WD repeat-containing protein 20 (Wdr20) in Mus musculus

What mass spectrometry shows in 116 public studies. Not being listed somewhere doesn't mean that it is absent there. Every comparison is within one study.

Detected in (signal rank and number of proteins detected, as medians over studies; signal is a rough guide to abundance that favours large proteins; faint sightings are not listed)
• oocytes and preimplantation embryos  rank 1100 of 2600 (1 study)
• cardiac outflow tract  rank 1900 of 6200 (1 study)
• mIMCD3 cells  rank 2200 of 5400 (1 study)
• MII oocytes  rank 2300 of 5200 (2 studies, 1500 to 3100)
• morula  rank 1900 of 3300 (1 study)
• oocytes  rank 2300 of 4700 (2 studies, 1500 to 3200)
• full-grown oocytes  rank 2200 of 4200 (1 study)
• late 2-cell embryo  rank 2500 of 5200 (2 studies, 1800 to 3200)
• kidney glomerulus  rank 3200 of 8800 (1 study)
• thoracic aorta  rank 3200 of 7900 (1 study)
• cerebellum  rank 2900 of 6300 (4 studies, 1500 to 3800)
• glomeruli  rank 3700 of 9700 (1 study)
• late 1-cell embryo  rank 2800 of 5200 (2 studies, 2300 to 3200)
• glomerulus  rank 3100 of 6300 (3 studies, 2600 to 4100)
• brain  rank 3300 of 6900 (13 studies, middle half 2900 to 4100)
• prefrontal cortex  rank 3200 of 6200 (3 studies, 2600 to 4300)
• Th2 cells  rank 3500 of 7100 (1 study)
• brown adipose tissue  rank 3700 of 7900 (1 study)
• spinal cord  rank 3200 of 5400 (2 studies, 2200 to 4100)
• striatum  rank 3700 of 7200 (4 studies, 3100 to 5100)
• heart  rank 3000 of 4900 (2 studies, 2800 to 3300)
• dentate gyrus  rank 3000 of 4700 (1 study)
• kidney  rank 3500 of 6300 (6 studies, 2500 to 5200)
• MH22a cells  rank 3500 of 6300 (1 study)
• hippocampus  rank 3400 of 5800 (15 studies, middle half 3000 to 3400)
• thalamus  rank 4200 of 8800 (1 study)
• hypothalamus  rank 3700 of 6700 (4 studies, 3000 to 4700)
• kidney tubules  rank 3600 of 6100 (2 studies, 3500 to 3800)
• cortical neurons  rank 4200 of 7700 (2 studies, 3700 to 4700)
• cerebral cortex  rank 4000 of 6900 (6 studies, 2000 to 4700)
• subcutaneous adipose tissue  rank 4600 of 8700 (1 study)
• liver  rank 4100 of 6900 (12 studies, middle half 3600 to 4800)
• colon  rank 4900 of 9400 (2 studies, 4800 to 5000)
• nucleus accumbens  rank 3700 of 5400 (1 study)
• mini-oocytes  rank 3900 of 6000 (1 study)
• visceral adipose tissue  rank 4900 of 8700 (1 study)
• podocytes  rank 4500 of 7400 (1 study)
• CD8+ T cells  rank 4500 of 7200 (2 studies, 3500 to 5500)
• MIN6 cells  rank 4900 of 8300 (1 study)
• embryonic stem cells  rank 4500 of 6600 (2 studies, 3300 to 5600)
• muscle stem cells  rank 4600 of 6900 (1 study)
• retina  rank 4700 of 7300 (3 studies, 3500 to 4800)
• small intestine  rank 4600 of 6900 (1 study)
• hepatoma cells  rank 5200 of 8600 (1 study)
• mast cells  rank 4600 of 6600 (1 study)
• primary neurons  rank 5400 of 9200 (1 study)
• pancreas  rank 5000 of 7900 (1 study)
• round spermatids  rank 4900 of 7000 (1 study)
• pancreatic cancer cells  rank 4900 of 7100 (1 study)
• lung  rank 5600 of 9400 (2 studies, 5300 to 6000)
• colon epithelial cells  rank 5100 of 7700 (1 study)
• somites  rank 5200 of 7800 (1 study)
• spinal cord stem cell cultures  rank 5200 of 7700 (1 study)
• gonadal white adipocytes  rank 5200 of 7600 (1 study)
• anterior presomitic mesoderm  rank 5300 of 7800 (1 study)
• posterior presomitic mesoderm  rank 5400 of 7800 (1 study)
• fibroblasts  rank 5500 of 7900 (1 study)

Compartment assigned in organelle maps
• plasma membrane (UniProt gives cytoplasm and nucleus)  E14TG2a cells

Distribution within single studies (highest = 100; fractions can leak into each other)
• brain 100, kidney 62, liver 54
• fractions of 4T1 cells: small extracellular vesicles 100, large extracellular vesicles 70, motile vesicles 62, 2800 g pellet 42, down to blebbisomes 42

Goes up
• heterozygous Chchd10 mutant knock-in vs wild type, in heart tissue of mice: 1.3-fold (n=4)
• Ndufs4 knockout vs non-targeting control, in allograft tumors of mouse melanoma cells grown in C57BL/6 mice: 1.4-fold (n=4)
• postnatal day 15 vs day 10, in oocytes isolated from mouse ovaries: 2.5-fold (n=6)
• early pachytene vs zygotene spermatocytes, in sorted male germ cells from mouse testis: 1.9-fold (n=3)

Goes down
• PD184352 (2 uM) vs no inhibitor, both GP33-stimulated for 24 h, in CD8 T cells sorted from lymph nodes of P14 TCR-transgenic mice after in vitro peptide stimulation: 2.7-fold (n=3)
• CD3/CD28 stimulation for 48 h vs not stimulated, Foxk1 knockout, in CD8+ T cells from wild-type mice: 1.5-fold (n=4)
• late 1-cell embryos vs MII oocytes, in late 1-cell embryos of B6D2F1 mice vs metaphase II oocytes of B6D2F1 mice: 1.9-fold (n=2)
• 4F mini-oocytes (day 21) vs in vivo fully grown oocytes, in oocyte-like cells (mini-oocytes) induced in culture from mouse embryonic stem cells vs fully grown oocytes collected from ovaries of mice: 3.5-fold (n=3)
• 8F mini-oocytes (day 21) vs in vivo fully grown oocytes, in oocyte-like cells (mini-oocytes) induced in culture from mouse embryonic stem cells vs fully grown oocytes collected from ovaries of mice: 3.1-fold (n=3)

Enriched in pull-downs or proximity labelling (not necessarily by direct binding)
• Homer1 intrabody-TurboID vs control TurboID, in biotinylated proteins captured from hippocampal CA1 pyramidal neurons of mice: 9.7-fold (n=4)

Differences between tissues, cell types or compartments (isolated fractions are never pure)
• dorsal spinal cord vs dorsal root ganglia, in Mus musculus: 2.4-fold higher (n=6)
• kidney vs brain, in Mus musculus: 1.6-fold lower (n=2)
• liver vs brain, in Mus musculus: 1.7-fold lower (n=2)
• liver vs brain, in Mus musculus: 1.9-fold lower (n=2)
• TIS vs parental cell lysate, in Mus musculus T-cell blasts: quantified only in CD4 TIS (n=3)

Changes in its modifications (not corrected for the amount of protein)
• S432 phosphorylation (Q9D5R2): ruxolitinib and EPO vs EPO alone, wild-type JAK2, in mouse Ba/F3 pro-B cells expressing JAK2: 2.7-fold lower (n=4)
• S432 phosphorylation (Q9D5R2): 450 mOsm/l medium vs 350 mOsm/l control, both at 37 °C, in quiescent primary lung fibroblasts from mice, grown to confluence in culture: 1.4-fold higher (n=2)
• S432 phosphorylation (Q9D5R2): day 3 vs day 1 after plating, Erk1 R84H, in mouse NIH3T3 cell clones stably expressing human Erk1: 2-fold lower (n=3)
• S432 phosphorylation (Q9D5R2): BVD-523 vs no inhibitor, Erk1 R84S, day 3, in mouse NIH3T3 cell clones stably expressing human Erk1: 2.4-fold lower (n=3)
• S481 phosphorylation (Q9D5R2): ruxolitinib and EPO vs EPO alone, wild-type JAK2, in mouse Ba/F3 pro-B cells expressing JAK2: 3.9-fold lower (n=4)